Mus musculus Crtc1 (CREB-regulated transcription coactivator 1) [Q68ED7]

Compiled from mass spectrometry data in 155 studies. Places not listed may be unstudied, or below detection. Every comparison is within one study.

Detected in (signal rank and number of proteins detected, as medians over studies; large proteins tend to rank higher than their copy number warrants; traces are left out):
somatosensory cortex — no. 100 of 250 (1 study)
corpus callosum — no. 1700 of 5100 (2 studies, 1300 to 2100)
dentate gyrus — no. 1400 of 3800 (2 studies, 1100 to 1800)
dentate gyrus granule cell layer — no. 1500 of 3700 (1 study)
hippocampal CA pyramidal cell layer — no. 1500 of 3800 (1 study)
glomerulus — no. 2100 of 6300 (3 studies, 1900 to 5300)
cortex — no. 1800 of 4200 (3 studies, 1600 to 2400)
frontal cortex — no. 2000 of 5400 (2 studies, 1800 to 2200)
striatum — no. 2200 of 6100 (6 studies, 1500 to 3900)
hypothalamus — no. 2300 of 6700 (4 studies, 1600 to 2900)
hippocampus — no. 2000 of 4700 (32 studies, middle half 1600 to 2400)
cerebral cortex — no. 2400 of 6500 (10 studies, middle half 2000 to 2800)
cerebellum — no. 2500 of 6300 (6 studies, 1600 to 3600)
primary neurons — no. 3000 of 9200 (1 study)
brain — no. 2400 of 5600 (32 studies, middle half 1700 to 2900)
olfactory bulb — no. 2400 of 5200 (2 studies, 1500 to 3200)
MH22a cells — no. 2700 of 6300 (1 study)
muscle stem cells — no. 2800 of 6900 (1 study)
cortical neurons (Mus musculus with West Nile virus) — no. 2400 of 4800 (1 study)
retina — no. 3000 of 6800 (2 studies, 2800 to 3100)
nucleus accumbens — no. 2800 of 5400 (1 study)
cortical neurons — no. 3000 of 6200 (4 studies, 2200 to 3700)
prefrontal cortex — no. 3100 of 6200 (3 studies, 3100 to 3300)
embryonic cerebral cortex — no. 3100 of 6200 (2 studies, 2700 to 3500)
thalamus — no. 3800 of 8800 (1 study)
pancreatic epithelial cells — no. 3200 of 5400 (1 study)
ovary — no. 3900 of 7900 (1 study)
mast cells — no. 3600 of 6600 (1 study)
liver — no. 3600 of 6000 (4 studies, 2500 to 6000)
microglia — no. 3700 of 6300 (3 studies, 2700 to 4700)
hippocampal neurons — no. 4000 of 7300 (2 studies, 3600 to 4400)
neuroblastoma tumor — no. 4500 of 8200 (2 studies, 3400 to 5700)
kidney — no. 4300 of 7500 (4 studies, 2900 to 5900)
spermatocytes — no. 4200 of 7000 (1 study)
spermatogonia — no. 4400 of 7300 (1 study)
large intestine — no. 4400 of 7300 (1 study)
immortalized bone marrow-derived macrophages — no. 4100 of 6300 (1 study)
B16-F10 cells — no. 4600 of 7400 (1 study)
sciatic nerve — no. 4500 of 7000 (3 studies, 3200 to 4800)
CD4+ T cells — no. 4600 of 7400 (2 studies, 4500 to 4700)
embryonic fibroblasts — no. 5100 of 8900 (2 studies, 5000 to 5200)
glomeruli — no. 5400 of 9700 (1 study)
lung — no. 4700 of 7000 (1 study)
CD8+ T cells — no. 4700 of 6800 (2 studies, 4500 to 4900)
IMG microglial cells — no. 5200 of 8100 (1 study)
testis — no. 5400 of 8600 (3 studies, 3000 to 5700)
round spermatids — no. 4900 of 7000 (1 study)
gonadal white adipocytes — no. 5200 of 7600 (1 study)
pancreatic islets — no. 5600 of 8500 (2 studies, 5500 to 5600)
spleen — no. 5700 of 8300 (1 study)

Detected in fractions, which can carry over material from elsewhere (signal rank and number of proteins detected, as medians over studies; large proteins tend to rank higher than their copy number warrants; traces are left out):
brain, peptide fraction (molecular weight cut-off filtrate) — no. 100 of 630 (1 study)
hippocampus, cytosol — no. 890 of 7800 (1 study)
cerebral cortex, cytosol — no. 1100 of 8200 (1 study)
hippocampus, synaptosomes — no. 2000 of 8100 (1 study)
cerebral cortex, synaptosomes — no. 2000 of 8100 (1 study)

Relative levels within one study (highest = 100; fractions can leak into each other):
brain 100, kidney 22, liver 21
brain 100, kidney 29, liver 21, skeletal muscle 18, down to spleen 11
sciatic nerve 100, dorsal spinal cord 83, paw skin 38, dorsal root ganglion 24
hippocampus 100, frontal cortex 100, striatum 48, olfactory bulb 45, down to cerebellum 32

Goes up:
cytoplasmic fraction of livers from 3-month-old C57BL/6 mice; hepatocyte-specific Atg7 knockout vs control: 4.3-fold
cultured primary mouse mast cells; IL-4 vs untreated: 2.6-fold (n=4)
cultured primary mouse mast cells; IgE and IL-4 vs untreated: 3.2-fold (n=4)
cultured primary mouse mast cells; IL-4 and IL-33 vs untreated: 1.6-fold (n=4)

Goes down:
splenic CD23+ B cells from mice, purified and stimulated in vitro; TLR9 ligand added vs none, in wild-type B cells stimulated with anti-IgM and anti-CD40: 2-fold (n=4)
splenic CD23+ B cells from mice, purified and stimulated in vitro; TLR9 ligand added vs none, in Rock1 knockout B cells stimulated with anti-IgM and anti-CD40: 1.7-fold (n=4)
B cells purified from lymph nodes of adult C57BL/6 mice; anti-IgM + anti-CD40 (40 h) vs naive: 1.9-fold (n=3)
B cells purified from lymph nodes of adult C57BL/6 mice; anti-IgM + anti-CD40 + IL-4 (40 h) vs naive: 1.8-fold (n=3)
primary CD4+ T cells from mice transduced with an empty vector; CD3/CD28 activation for 48 h vs non-stimulated, empty vector: 2-fold (n=4)
CD8+ T cells from wild-type mice; CD3/CD28 stimulation for 48 h vs not stimulated, Foxk1 knockout: 2-fold (n=4)
corpus callosum of mice; lysolecithin lesion at 7 dpi vs no injection: 1.8-fold (n=4)
kidney of C57BL/6J mice; 4 weeks vs 1 week of age: quantified only in 1 week (n=10)
Lin-negative leukemia stem cells sorted from spleens of leukemic mice; Slc6a6 (TauT) knockout vs wild type: 3.5-fold (n=5)
primary hepatocytes isolated from liver of adult male C57BL/6NTac mice and 2D-cultured vs liver of adult male C57BL/6NTac mice; 24 h 2D culture of primary hepatocytes vs whole liver: 2.5-fold (n=8)
YFP-high sorted Purkinje neurons of mice; Mfn2 knockout vs control, at 8 weeks: 2.4-fold (n=3)
sorted male germ cells from mouse testis; zygotene vs leptotene spermatocytes: 2.7-fold (n=3)

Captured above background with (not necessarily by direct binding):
streptavidin pull-downs of biotinylated proteins from cortex of adult mice with astrocyte-specific AAV expression; astrocyte TurboID pull-down vs tdTomato control pull-down, both PBS-injected: quantified only in TurboID PBS (n=3)
streptavidin pull-downs from L3-L5 dorsal root ganglia of adult mice fed biotin water; Advillin-Cre TurboID vs Cre-negative control, both given biotin water: quantified only in TurboID neurons (n=8)

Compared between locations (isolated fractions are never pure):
Mus musculus; isolated brain endothelial cells vs full brain tissue: 20-fold lower (n=4)
Mus musculus; cerebellum vs frontal cortex: 2.1-fold lower (n=8)
Mus musculus; dorsal spinal cord vs dorsal root ganglia: 3.6-fold higher (n=6)
Mus musculus; kidney vs brain: 4.7-fold lower (n=2)
Mus musculus; liver vs brain: 4.8-fold lower (n=2)
Mus musculus; pDC vs cDC1: 3.7-fold higher (n=4)
Mus musculus; pDC vs cDC2: 3.1-fold higher (n=4)

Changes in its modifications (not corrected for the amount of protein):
S113 phosphorylation (Q68ED7): cultured hippocampal neurons from mouse embryos (DIV21); high KCl (56 mM, 5 min) vs low KCl (5.6 mM, 5 min): 2.9-fold lower (n=4)
S113 phosphorylation (Q68ED7): quiescent primary lung fibroblasts from mice, grown to confluence in culture; 32 °C vs 37 °C, both in 350 mOsm/l medium: 1.5-fold higher (n=2)
S151 phosphorylation (Q68ED7): mouse Ba/F3 pro-B cells expressing JAK2; ruxolitinib and EPO vs EPO alone, wild-type JAK2: 2.1-fold higher (n=4)
S421 phosphorylation (Q68ED7): mouse Ba/F3 pro-B cells expressing JAK2; JAK2 V617F vs wild-type JAK2, both untreated: 5.5-fold higher (n=4)
S421 phosphorylation (Q68ED7): mouse NMuMG mammary epithelial cells stably expressing the indicated construct; full-length Fgfr2 overexpression vs GFP: quantified only in Fgfr2-FL (n=4)
S421 phosphorylation (Q68ED7): mouse NMuMG mammary epithelial cells stably expressing the indicated construct; Fgfr2 lacking exon 18 vs full-length Fgfr2: quantified only in Fgfr2-FL (n=4)
S429 phosphorylation (Q68ED7): mouse Ba/F3 pro-B cells expressing JAK2; JAK2 V617F vs wild-type JAK2, both untreated: 2.1-fold higher (n=4)
S429 phosphorylation (Q68ED7): mouse Ba/F3 pro-B cells expressing JAK2; EPO vs untreated, wild-type JAK2: 2.5-fold higher (n=4)
S429 phosphorylation (Q68ED7): mouse Ba/F3 pro-B cells expressing JAK2; ruxolitinib and EPO vs EPO alone, wild-type JAK2: 3.4-fold lower (n=4)
T423 phosphorylation (Q68ED7): mouse Ba/F3 pro-B cells expressing JAK2; JAK2 V617F vs wild-type JAK2, both untreated: 2.1-fold higher (n=4)
T423 phosphorylation (Q68ED7): mouse Ba/F3 pro-B cells expressing JAK2; EPO vs untreated, wild-type JAK2: 2.6-fold higher (n=4)
T423 phosphorylation (Q68ED7): mouse Ba/F3 pro-B cells expressing JAK2; ruxolitinib and EPO vs EPO alone, wild-type JAK2: 3.1-fold lower (n=4)
T423 and/or S429 phosphorylation (Q68ED7): mouse Ba/F3 pro-B cells expressing JAK2 V617F; Ybx1 shRNA knockdown vs non-targeting shRNA: 1.5-fold lower (n=4)
T423 and/or S429 phosphorylation (Q68ED7): mouse NMuMG mammary epithelial cells stably expressing the indicated construct; Fgfr2 lacking exon 18 overexpression vs GFP: 1.9-fold higher (n=4)